Proteome of uninduced Arabidopsis thaliana shoots carrying a dexamethasone-inducible PRPS1 transgene (rows 1–392 of 3136)

Young Arabidopsis thaliana (Col-0) plants carried the coding sequence of PRPS1, a nuclear gene for a plastid ribosomal protein related to bacterial ribosomal protein S1, under a dexamethasone-inducible promoter system. This sample is the uninduced control: the material was incubated for six hours without dexamethasone, so the transgene should stay largely silent. Total protein was extracted and measured by label-free mass spectrometry.

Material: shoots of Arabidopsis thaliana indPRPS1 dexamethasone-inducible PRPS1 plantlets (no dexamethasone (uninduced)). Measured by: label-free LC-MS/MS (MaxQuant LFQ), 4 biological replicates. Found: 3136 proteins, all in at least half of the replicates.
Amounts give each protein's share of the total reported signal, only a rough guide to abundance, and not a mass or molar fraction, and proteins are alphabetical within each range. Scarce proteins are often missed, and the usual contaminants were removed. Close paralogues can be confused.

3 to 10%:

| gene | name |
| --- | --- |
| rbcL | Ribulose bisphosphate carboxylase large chain |
| RBCS-2B/RBCS-3B | Ribulose bisphosphate carboxylase small subunit 2B, chloroplastic |

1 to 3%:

| gene | protein |
| --- | --- |
| atpA | ATP synthase subunit alpha, chloroplastic |
| atpB | ATP synthase subunit beta, chloroplastic |
| FBA2 | Fructose-bisphosphate aldolase 2, chloroplastic |
| LHCB5 | Chlorophyll a-b binding protein CP26, chloroplastic |
| RBCS-1A | Ribulose bisphosphate carboxylase small subunit 1A, chloroplastic |
| RCA | Ribulose bisphosphate carboxylase/oxygenase activase, chloroplastic |

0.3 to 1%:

| gene | protein |
| --- | --- |
| ACT2/ACT8 | Actin-2 |
| AT1G07930 | GTP binding Elongation factor Tu family protein |
| AT1G15820.1 | light harvesting complex photosystem II subunit 6 |
| At1g32060 | Phosphoribulokinase, chloroplastic |
| AT1G50010 | tubulin alpha-2 chain |
| AT2G34430.1 | light-harvesting chlorophyll-protein complex II subunit B1 |
| ATPC1 | ATP synthase gamma chain 1, chloroplastic |
| BAS1 | 2-Cys peroxiredoxin BAS1, chloroplastic |
| BCA1 | Beta carbonic anhydrase 1, chloroplastic |
| BCA2 | Beta carbonic anhydrase 2, chloroplastic |
| CAT3 | Catalase-3 |
| CLPC1 | Chaperone protein ClpC1, chloroplastic |
| CPN60A1 | Chaperonin 60 subunit alpha 1, chloroplastic |
| CPN60B1 | Chaperonin 60 subunit beta 1, chloroplastic |
| CSP41B | Chloroplast stem-loop binding protein of 41 kDa b, chloroplastic |
| GAPA2 | Glyceraldehyde-3-phosphate dehydrogenase GAPA2, chloroplastic |
| GAPB | Glyceraldehyde-3-phosphate dehydrogenase GAPB, chloroplastic |
| GAPC1 | Glyceraldehyde-3-phosphate dehydrogenase GAPC1, cytosolic |
| GGAT1 | Glutamate--glyoxylate aminotransferase 1 |
| GLDP1 | Glycine dehydrogenase (decarboxylating) 1, mitochondrial |
| GLN2 | Glutamine synthetase, chloroplastic/mitochondrial |
| GLO1 | Glycolate oxidase 1 |
| GLU1 | Ferredoxin-dependent glutamate synthase 1, chloroplastic/mitochondrial |
| HSP70-1 | Heat shock 70 kDa protein 1 |
| HSP90-3 | Heat shock protein 90-3 |
| LHCA3 | Photosystem I chlorophyll a/b-binding protein 3-1, chloroplastic |
| LHCB2.2 | Chlorophyll a-b binding protein 2.2, chloroplastic |
| LHCB4.2 | Chlorophyll a-b binding protein CP29.2, chloroplastic |
| LOS1 | Elongation factor 2 |
| MS1 | 5-methyltetrahydropteroyltriglutamate--homocysteine methyltransferase 1 |
| petA | Cytochrome f |
| PGK1 | Phosphoglycerate kinase 1, chloroplastic |
| psaA | Photosystem I P700 chlorophyll a apoprotein A1 |
| psaB | Photosystem I P700 chlorophyll a apoprotein A2 |
| psaD1 | Photosystem I reaction center subunit II-1, chloroplastic |
| PSAF | Photosystem I reaction center subunit III, chloroplastic |
| psbA | Photosystem II protein D1 |
| psbB | Photosystem II CP47 reaction center protein |
| psbC | Photosystem II CP43 reaction center protein |
| psbD | Photosystem II D2 protein |
| PSBO1 | Oxygen-evolving enhancer protein 1-1, chloroplastic |
| PSBQ1 | Oxygen-evolving enhancer protein 3-1, chloroplastic |
| SAHH1 | Adenosylhomocysteinase 1 |
| SHM1 | Serine hydroxymethyltransferase 1, mitochondrial |
| TKL-1 | Transketolase-1, chloroplastic |
| TUFA | Elongation factor Tu, chloroplastic |

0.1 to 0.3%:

| gene | protein |
| --- | --- |
| AAC1 | ADP,ATP carrier protein 1, mitochondrial |
| ACT7 | Actin-7 |
| ADK1 | Adenosine kinase 1 |
| AGT1 | Serine--glyoxylate aminotransferase |
| AHA1 | ATPase 1, plasma membrane-type |
| APX1 | L-ascorbate peroxidase 1, cytosolic |
| ARP1 | Large ribosomal subunit protein uL3z |
| At1g07660 | Histone H4 |
| At1g53240 | Malate dehydrogenase 1, mitochondrial |
| At1g57720 | Probable elongation factor 1-gamma 2 |
| AT2G10940 | Bifunctional inhibitor/lipid-transfer protein/seed storage 2S albumin superfamily protein |
| AT2G34420.1 | photosystem II light harvesting complex gene B1B2 |
| At2g37660 | Uncharacterized protein At2g37660, chloroplastic |
| At3g55800 | Sedoheptulose-1,7-bisphosphatase, chloroplastic |
| At3g58610 | Ketol-acid reductoisomerase, chloroplastic |
| At4g23670 | Polyketide cyclase/dehydrase and lipid transport superfamily protein |
| At4g32260 | ATPase, F0 complex, subunit B/B, bacterial/chloroplast |
| At5g08690/At5g08670/At5g08680 | ATP synthase subunit beta-2, mitochondrial |
| AT5G36790.3 | Haloacid dehalogenase-like hydrolase (HAD) superfamily protein |
| AT5G44020.1 | HAD superfamily, subfamily IIIB acid phosphatase |
| AT5G62700.1 | tubulin beta chain 3 |
| ATPD | ATP synthase subunit delta, chloroplastic |
| atpE | ATP synthase epsilon chain, chloroplastic |
| atpF | ATP synthase subunit b, chloroplastic |
| AVP1 | Pyrophosphate-energized vacuolar membrane proton pump 1 |
| BGLU23 | Beta-glucosidase 23 |
| BIP1 | Heat shock 70 kDa protein BIP1 |
| CAT2 | Catalase-2 |
| CFBP1 | Fructose-1,6-bisphosphatase 1, chloroplastic |
| CHC1 | Clathrin heavy chain 1 |
| CHLI1 | Magnesium-chelatase subunit ChlI-1, chloroplastic |
| CHLP | Geranylgeranyl diphosphate reductase, chloroplastic |
| CICDH | Cytosolic isocitrate dehydrogenase [NADP] |
| CP31A | 31 kDa ribonucleoprotein, chloroplastic |
| CPEFG | Elongation factor G, chloroplastic |
| CPN20 | 20 kDa chaperonin, chloroplastic |
| CSP41A | Chloroplast stem-loop binding protein of 41 kDa a, chloroplastic |
| CTIMC | Triosephosphate isomerase, cytosolic |
| CURT1A | Protein CURVATURE THYLAKOID 1A, chloroplastic |
| CYP20-3 | Peptidyl-prolyl cis-trans isomerase CYP20-3, chloroplastic |
| ENO2 | Bifunctional enolase 2/transcriptional activator |
| FBA1 | Fructose-bisphosphate aldolase 1, chloroplastic |
| FBA8 | Fructose-bisphosphate aldolase 8, cytosolic |
| FLA8 | Fasciclin-like arabinogalactan protein 8 |
| FTSH2 | ATP-dependent zinc metalloprotease FTSH 2, chloroplastic |
| FTSH5 | ATP-dependent zinc metalloprotease FTSH 5, chloroplastic |
| GAPA1 | Glyceraldehyde-3-phosphate dehydrogenase GAPA1, chloroplastic |
| GDCST | Aminomethyltransferase, mitochondrial |
| GDH3 | Glycine cleavage system H protein 3, mitochondrial |
| GLO2 | Glycolate oxidase 2 |
| GLP1 | Germin-like protein subfamily 3 member 1 |
| GRF1 | 14-3-3-like protein GF14 chi |
| GRF6 | 14-3-3-like protein G-BOX factor 14 lambda |
| GSA2 | Glutamate-1-semialdehyde 2,1-aminomutase 2, chloroplastic |
| GSTF9 | Glutathione S-transferase F9 |
| HEMC | Porphobilinogen deaminase, chloroplastic |
| HPR | Glycerate dehydrogenase HPR, peroxisomal |
| HSP70-6 | Heat shock 70 kDa protein 6, chloroplastic |
| HSP90-5 | Heat shock protein 90-5, chloroplastic |
| HSP90-7 | Endoplasmin homolog |
| LFNR1 | Ferredoxin--NADP reductase, leaf isozyme 1, chloroplastic |
| LFNR2 | Ferredoxin--NADP reductase, leaf isozyme 2, chloroplastic |
| LHCA1 | Chlorophyll a-b binding protein 6, chloroplastic |
| LHCA2 | Photosystem I chlorophyll a/b-binding protein 2, chloroplastic |
| LHCA4 | Chlorophyll a-b binding protein 4, chloroplastic |
| LHCB3 | Chlorophyll a-b binding protein 3, chloroplastic |
| LHCB4.1 | Chlorophyll a-b binding protein CP29.1, chloroplastic |
| LOX2 | Lipoxygenase 2, chloroplastic |
| LPD1 | Dihydrolipoyl dehydrogenase 1, mitochondrial |
| MDH1 | Malate dehydrogenase 1, cytoplasmic |
| METK3 | S-adenosylmethionine synthase 3 |
| METK4 | S-adenosylmethionine synthase 4 |
| MTHFR1 | Methylenetetrahydrofolate reductase (NADH) 1 |
| NDK1 | Nucleoside diphosphate kinase 1 |
| NIA2 | Nitrate reductase [NADH] 2 |
| NIT1 | Nitrilase 1 |
| OASA1 | Cysteine synthase 1 |
| PATL1 | Patellin-1 |
| PATL2 | Patellin-2 |
| PCAP1 | Plasma membrane-associated cation-binding protein 1 |
| petB | Cytochrome b6 |
| petC | Cytochrome b6-f complex iron-sulfur subunit, chloroplastic |
| PETs | Polyprotein of EF-Ts, chloroplastic |
| PIP1-2 | Aquaporin PIP1-2 |
| PLDALPHA1 | Phospholipase D alpha 1 |
| PMDH2 | Malate dehydrogenase 2, peroxisomal |
| PORB | Protochlorophyllide reductase B, chloroplastic |
| PPC2 | Phosphoenolpyruvate carboxylase 2 |
| psaC | Photosystem I iron-sulfur center |
| PSAE1 | Photosystem I reaction center subunit IV A, chloroplastic |
| PSAL | Photosystem I reaction center subunit XI, chloroplastic |
| PSAN | Photosystem I reaction center subunit N, chloroplastic |
| psbE | Cytochrome b559 subunit alpha |
| psbH | Photosystem II reaction center protein H |
| PSBP1 | Oxygen-evolving enhancer protein 2-1, chloroplastic |
| PSBQ2 | Oxygen-evolving enhancer protein 3-2, chloroplastic |
| PSBS | Photosystem II 22 kDa protein, chloroplastic |
| PTAC16 | Protein PLASTID TRANSCRIPTIONALLY ACTIVE 16, chloroplastic |
| RACK1A | Small ribosomal subunit protein RACK1z |
| RBCS-1B | Ribulose bisphosphate carboxylase small subunit 1B, chloroplastic |
| RPI3 | Probable ribose-5-phosphate isomerase 3, chloroplastic |
| RPL1 | Large ribosomal subunit protein uL1c |
| RPL12C/RPL12A | Large ribosomal subunit protein bL12cx |
| RPL13B | Large ribosomal subunit protein eL13z |
| RPL18B | Large ribosomal subunit protein eL18y |
| RPL23AB/RPL23AA | Large ribosomal subunit protein uL23y |
| RPL27AC | Large ribosomal subunit protein uL15x |
| RPL4A | Large ribosomal subunit protein uL4z |
| RPL5A | Large ribosomal subunit protein uL18z |
| RPL7AA | Large ribosomal subunit protein eL8z |
| RPL7B | Large ribosomal subunit protein uL30y |
| RPL8A | Large ribosomal subunit protein uL2z |
| RPL9B | Large ribosomal subunit protein uL6z/uL6y |
| RPP0B/RPP0A | Large ribosomal subunit protein uL10y |
| RPS18A | Small ribosomal subunit protein uS13z/uS13y/uS13x |
| RPS20A | Small ribosomal subunit protein uS10z/uS10x |
| RPS2C | Small ribosomal subunit protein uS5x |
| RPS3C | Small ribosomal subunit protein uS3x |
| RPS4B/RPS4A | Small ribosomal subunit protein eS4y |
| RPS5A | Small ribosomal subunit protein uS7z |
| RPS8A | Small ribosomal subunit protein eS8z |
| RPSaA | Small ribosomal subunit protein uS2z |
| SHM4 | Serine hydroxymethyltransferase 4 |
| TCTP1 | Translationally-controlled tumor protein 1 |
| TGG1 | Myrosinase 1 |
| TGG2 | Myrosinase 2 |
| TIF4A-2 | Eukaryotic initiation factor 4A-2 |
| TIM | Triosephosphate isomerase, chloroplastic |
| UGP2 | UTP--glucose-1-phosphate uridylyltransferase 2 |
| VHA-A | V-type proton ATPase catalytic subunit A |
| VHA-B1/VHA-B3 | V-type proton ATPase subunit B1 |

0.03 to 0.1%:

| gene | protein name |
| --- | --- |
| ACLB-1 | ATP-citrate synthase beta chain protein 1 |
| ACO1 | Aconitate hydratase 1 |
| ADG2 | Glucose-1-phosphate adenylyltransferase large subunit 1, chloroplastic |
| ADH2 | Alcohol dehydrogenase class-3 |
| AED3 | Aspartyl protease AED3 |
| ALAAT1 | Alanine aminotransferase 1, mitochondrial |
| ALATS | Alanine--tRNA ligase |
| ALDH11A3 | NADP-dependent glyceraldehyde-3-phosphate dehydrogenase |
| ANN1 | Annexin D1 |
| AOR | NADPH-dependent alkenal/one oxidoreductase, chloroplastic |
| APS1 | Glucose-1-phosphate adenylyltransferase small subunit, chloroplastic |
| APXS | L-ascorbate peroxidase S, chloroplastic/mitochondrial |
| ARF1 | ADP-ribosylation factor 1 |
| ASP5 | Aspartate aminotransferase, chloroplastic |
| At1g09620 | Leucine--tRNA ligase, cytoplasmic |
| At1g09640 | Probable elongation factor 1-gamma 1 |
| At1g13930 | Nodulin-related protein 2 |
| At1g29880 | Glycine--tRNA ligase, mitochondrial 1 |
| At1g30230 | Elongation factor 1-delta 1 |
| At1g56190 | Phosphoglycerate kinase 2, chloroplastic |
| At1g70730 | Probable phosphoglucomutase, cytoplasmic 2 |
| AT1G70770.2 | Protein of unknown function DUF2359, transmembrane |
| At1g71500 | Rieske (2Fe-2S) domain-containing protein |
| At2g20420 | Succinate--CoA ligase [ADP-forming] subunit beta, mitochondrial |
| At2g21390 | Coatomer subunit alpha-2 |
| At2g45180 | Bifunctional inhibitor/lipid-transfer protein/seed storage 2S albumin superfamily protein |
| At3g05900 | neurofilament protein-related |
| At3g47070 | LOCATED IN: thylakoid, chloroplast thylakoid membrane, chloroplast, chloroplast envelope |
| At3g47520 | Malate dehydrogenase, chloroplastic |
| At3g54400 | Eukaryotic aspartyl protease family protein |
| At5g06290 | 2-Cys peroxiredoxin BAS1-like, chloroplastic |
| At5g19510 | Elongation factor 1-beta 2 |
| At5g28840 | GDP-mannose 3,5-epimerase |
| At5g58330 | Malate dehydrogenase [NADP], chloroplastic |
| At5g59910/At2g28720 | Histone H2B.11 |
| BCA4 | Beta carbonic anhydrase 4 |
| BGLU18 | Beta-D-glucopyranosyl abscisate beta-glucosidase |
| CAC2 | Biotin carboxylase, chloroplastic |
| CAC3 | Acetyl-coenzyme A carboxylase carboxyl transferase subunit alpha, chloroplastic |
| CAD9 | Probable cinnamyl alcohol dehydrogenase 9 |
| CAM6/CAM7 | Calmodulin-6 |
| CARB | Carbamoyl phosphate synthase arginine-specific large chain, chloroplastic |
| CBBY | CBBY-like protein |
| CDC48A | Cell division control protein 48 homolog A |
| CHLH | Magnesium-chelatase subunit ChlH, chloroplastic |
| CNX1 | Calnexin homolog 1 |
| CP29B | RNA-binding protein CP29B, chloroplastic |
| CPN60 | Chaperonin CPN60, mitochondrial |
| CPX1 | Coproporphyrinogen-III oxidase 1, chloroplastic |
| CRD1 | Magnesium-protoporphyrin IX monomethyl ester [oxidative] cyclase, chloroplastic |
| CRT1 | Calreticulin-1 |
| CURT1B | Protein CURVATURE THYLAKOID 1B, chloroplastic |
| CYP18-4 | Peptidyl-prolyl cis-trans isomerase CYP18-4 |
| CYP74A | Allene oxide synthase, chloroplastic |
| DAP | LL-diaminopimelate aminotransferase, chloroplastic |
| DGR2 | Protein DUF642 L-GALACTONO-1,4-LACTONE-RESPONSIVE GENE 2 |
| DHAR1 | Glutathione S-transferase DHAR1, mitochondrial |
| DIM | Delta(24)-sterol reductase |
| DRT112 | Plastocyanin major isoform, chloroplastic |
| DTC | Mitochondrial dicarboxylate/tricarboxylate transporter DTC |
| EBP1 | ERBB-3 BINDING PROTEIN 1 |
| ELF5A-2 | Eukaryotic translation initiation factor 5A-2 |
| FBA5 | Fructose-bisphosphate aldolase 5, cytosolic |
| FSD1 | Superoxide dismutase [Fe] 1, chloroplastic |
| GAD2 | Glutamate decarboxylase 2 |
| GEP | Probable glutamyl endopeptidase, chloroplastic |
| GER3 | Germin-like protein subfamily 3 member 3 |
| GLDP2 | Glycine dehydrogenase (decarboxylating) 2, mitochondrial |
| GLN1-2 | Glutamine synthetase cytosolic isozyme 1-2 |
| GLYK | D-glycerate 3-kinase, chloroplastic |
| GRF10 | 14-3-3-like protein GF14 epsilon |
| GRF2 | 14-3-3-like protein GF14 omega |
| GRF3 | 14-3-3-like protein GF14 psi |
| GRF5 | 14-3-3-like protein GF14 upsilon |
| GSH1 | Glutamate--cysteine ligase, chloroplastic |
| GSTF10 | Glutathione S-transferase F10 |
| GSTF2/GSTF3 | Glutathione S-transferase F2 |
| GSTF8 | Glutathione S-transferase F8, chloroplastic |
| GSTU19 | Glutathione S-transferase U19 |
| GSTU20 | Glutathione S-transferase U20 |
| HCF136 | Photosystem II stability/assembly factor HCF136, chloroplastic |
| HCF244 | Protein HIGH CHLOROPHYLL FLUORESCENCE PHENOTYPE 244, chloroplastic |
| HEMB1 | Delta-aminolevulinic acid dehydratase 1, chloroplastic |
| HEME2 | Uroporphyrinogen decarboxylase 2, chloroplastic |
| HOL1 | Thiocyanate methyltransferase 1 |
| HSP70-14 | Heat shock 70 kDa protein 14 |
| HSP70-3 | Heat shock 70 kDa protein 3 |
| HSP70-7 | Heat shock 70 kDa protein 7, chloroplastic |
| IIL1 | 3-isopropylmalate dehydratase large subunit, chloroplastic |
| IMPA2 | Importin subunit alpha-2 |
| ISPG | 4-hydroxy-3-methylbut-2-en-1-yl diphosphate synthase (ferredoxin), chloroplastic |
| KAS1 | 3-oxoacyl-[acyl-carrier-protein] synthase I, chloroplastic |
| LACS4 | Long chain acyl-CoA synthetase 4 |
| LAP1 | Leucine aminopeptidase 1 |
| LTA2 | Dihydrolipoyllysine-residue acetyltransferase component 4 of pyruvate dehydrogenase complex, chloroplastic |
| LTP1 | Non-specific lipid-transfer protein 1 |
| MDAR1 | Monodehydroascorbate reductase 1, peroxisomal |
| MDAR5 | Monodehydroascorbate reductase, chloroplastic/mitochondrial |
| MET1 | Protein MET1, chloroplastic |
| MOD1 | Enoyl-[acyl-carrier-protein] reductase [NADH], chloroplastic |
| MPA1 | Puromycin-sensitive aminopeptidase |
| MPPbeta | Probable mitochondrial-processing peptidase subunit beta, mitochondrial |
| MPT3 | Mitochondrial phosphate carrier protein 3, mitochondrial |
| MS2 | 5-methyltetrahydropteroyltriglutamate--homocysteine methyltransferase 2 |
| NIR1 | Ferredoxin--nitrite reductase, chloroplastic |
| NSP1 | Thiohydroximate-O-sulfate sulfur/sulfate-lyase (nitrile-forming) NSP1 |
| OASB | Cysteine synthase, chloroplastic/chromoplastic |
| OMT1 | Flavone 3'-O-methyltransferase 1 |
| OSCA3.1 | Hyperosmolality-gated Ca2+ permeable channel 3.1 |
| PAP6 | Plastid-lipid-associated protein 6, chloroplastic |
| PBP1 | PYK10-binding protein 1 |
| PDIL1-1 | Protein disulfide isomerase-like 1-1 |
| PDX11 | Pyridoxal 5'-phosphate synthase subunit PDX1.1 |
| PGK3 | Phosphoglycerate kinase 3, cytosolic |
| PGM1 | 2,3-bisphosphoglycerate-independent phosphoglycerate mutase 1 |
| PGMP | Phosphoglucomutase, chloroplastic |
| PHS1 | Alpha-glucan phosphorylase 1 |
| PHS2 | Alpha-glucan phosphorylase 2, cytosolic |
| PIP1-3 | Aquaporin PIP1-3 |
| PIP2-1 | Aquaporin PIP2-1 |
| PME3 | Pectinesterase/pectinesterase inhibitor 3 |
| PORC | Protochlorophyllide reductase C, chloroplastic |
| PPA6 | Soluble inorganic pyrophosphatase 6, chloroplastic |
| PREP1 | Presequence protease 1, chloroplastic/mitochondrial |
| PRXIIE | Peroxiredoxin-2E, chloroplastic |
| PRXQ | Peroxiredoxin Q, chloroplastic |
| PSAG | Photosystem I reaction center subunit V, chloroplastic |
| PSAH1/PSAH2 | Photosystem I reaction center subunit VI-1, chloroplastic |
| PSBO2 | Oxygen-evolving enhancer protein 1-2, chloroplastic |
| PSRP2 | Small ribosomal subunit protein cS22 |
| PURA | Adenylosuccinate synthetase, chloroplastic |
| RAN1/RAN3/RAN2 | GTP-binding nuclear protein Ran-1 |
| RBG7 | Glycine-rich RNA-binding protein 7 |
| RGP2 | UDP-arabinopyranose mutase 2 |
| RH3 | DEAD-box ATP-dependent RNA helicase 3, chloroplastic |
| RPE | Ribulose-5-phosphate-3-epimerase, chloroplastic |
| RPL10A | Large ribosomal subunit protein uL16z |
| RPL10AB | Large ribosomal subunit protein uL1y |
| RPL11 | Large ribosomal subunit protein uL11c |
| RPL11B/RPL11A | Large ribosomal subunit protein uL5y/uL5x/uL5w |
| RPL12B | Large ribosomal subunit protein uL11y |
| RPL13 | Large ribosomal subunit protein uL13c |
| RPL13AB | Large ribosomal subunit protein uL13y |
| rpl14 | Large ribosomal subunit protein uL14c |
| RPL14B | Large ribosomal subunit protein eL14y |
| RPL15 | Large ribosomal subunit protein uL15c |
| RPL15A/RPL15B | Large ribosomal subunit protein eL15z |
| RPL17B | Large ribosomal subunit protein uL22y |
| rpl2-A | Large ribosomal subunit protein uL2cz/uL2cy |
| RPL21E/RPL21A | Large ribosomal subunit protein eL21x/eL21w |
| RPL22B | Large ribosomal subunit protein eL22z |
| RPL23A | Large ribosomal subunit protein uL14x/uL14z/uL14y |
| RPL27B | Large ribosomal subunit protein eL27y |
| RPL28A | Large ribosomal subunit protein eL28z |
| RPL32A | Large ribosomal subunit protein eL32z |
| RPL35A/RPL35C | Large ribosomal subunit protein uL29z |
| RPL3A | Large ribosomal subunit protein uL3c |
| RPL4 | Large ribosomal subunit protein uL4c |
| RPL5 | Large ribosomal subunit protein uL5c |
| RPL6 | Large ribosomal subunit protein uL6c |
| RPL6B/RPL6C | Large ribosomal subunit protein eL6y |
| RPL9 | Large ribosomal subunit protein bL9c |
| RPP2A | Large ribosomal subunit protein P2z |
| RPS1 | Small ribosomal subunit protein bS1c |
| RPS10A | Small ribosomal subunit protein eS10z |
| RPS11A | Small ribosomal subunit protein uS17z |
| RPS13 | Small ribosomal subunit protein uS13c |
| RPS13B | Small ribosomal subunit protein uS15y |
| RPS14B | Small ribosomal subunit protein uS11y |
| RPS15A | Small ribosomal subunit protein uS19u |
| RPS16C | Small ribosomal subunit protein uS9x |
| RPS17B/RPS17A | Small ribosomal subunit protein eS17y |
| RPS19C | Small ribosomal subunit protein eS19x |
| rps2 | Small ribosomal subunit protein uS2c |
| RPS24A | Small ribosomal subunit protein eS24z |
| RPS25E/RPS25A | Small ribosomal subunit protein eS25w |
| RPS26C | Small ribosomal subunit protein eS26x |
| RPS27AC/RPS27AB/RPS27AA | Ubiquitin-ribosomal protein eS31x fusion protein |
| RPS2B/RPS2A | Small ribosomal subunit protein uS5y/uS5u/uS5v |
| rps3 | Small ribosomal subunit protein uS3c |
| RPS3AA | Small ribosomal subunit protein eS1z |
| RPS3AB | Small ribosomal subunit protein eS1y |
| RPS3B | Small ribosomal subunit protein uS3y |
| rps4 | Small ribosomal subunit protein uS4c |
| rps5 | Small ribosomal subunit protein uS5c |
| RPS6B | Small ribosomal subunit protein eS6y |
| rps7-A | Small ribosomal subunit protein uS7cz/uS7cy |
| RPS9B | Small ribosomal subunit protein uS4z |
| SAM2 | S-adenosylmethionine synthase 2 |
| SBP2 | Selenium-binding protein 2 |
| SIR | Assimilatory sulfite reductase (ferredoxin), chloroplastic |
| STR4 | Rhodanese-like domain-containing protein 4, chloroplastic |
| THF1 | Protein THYLAKOID FORMATION 1, chloroplastic |
| TIC110 | Protein TIC110, chloroplastic |
| TIC62 | Protein TIC 62, chloroplastic |
| TIG | Trigger factor-like protein TIG, Chloroplastic |
| TIP1-1 | Aquaporin TIP1-1 |
| TL29 | Thylakoid lumenal 29 kDa protein, chloroplastic |
| TPT | Triose phosphate/phosphate translocator TPT, chloroplastic |
| TRX3 | Thioredoxin H3 |
| VDAC1 | Mitochondrial outer membrane protein porin 1 |
| VDAC3 | Mitochondrial outer membrane protein porin 3 |
| VHA-C | V-type proton ATPase subunit C |
| VHA-E1 | V-type proton ATPase subunit E1 |
| VTE3 | 2-methyl-6-phytyl-1,4-hydroquinone methyltransferase, chloroplastic |
| XTH4 | Xyloglucan endotransglucosylase/hydrolase protein 4 |
| YchF1 | Obg-like ATPase 1 |

Rubisco large and small subunits and Rubisco activase lead the list, followed by chloroplast ATP synthase, photosystem II core and light-harvesting proteins and Calvin cycle enzymes, as expected for green photosynthetic tissue. Photorespiratory enzymes, including glycolate oxidase, mitochondrial serine hydroxymethyltransferase and glycine decarboxylase P-protein, are also among the most abundant proteins.